**At1g29980 – Uncharacterized protein T1P2.9, Arabidopsis thaliana**

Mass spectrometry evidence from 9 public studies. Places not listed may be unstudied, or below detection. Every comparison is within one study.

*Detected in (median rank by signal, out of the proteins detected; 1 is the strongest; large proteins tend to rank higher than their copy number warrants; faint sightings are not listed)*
whole plant — no. 3200 of 8500 (2 studies, 2000 to 4500)
seedling — no. 3400 of 6100 (4 studies, 2400 to 4100)
root — no. 3100 of 4800 (1 study)
seed — no. 3900 of 7800 (1 study)

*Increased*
seeds of Arabidopsis thaliana accession Col-0; imbibed (48 h) vs after-ripened seeds, monosomal fraction: 5x (n=3)
seeds of Arabidopsis thaliana accession Col-0; imbibed (48 h) vs freshly harvested seeds, polysomal fraction: 2.8x (n=3)
Arabidopsis thaliana Col-0 plants; nitrogen starvation vs control with nitrogen: 2.3x (n=4)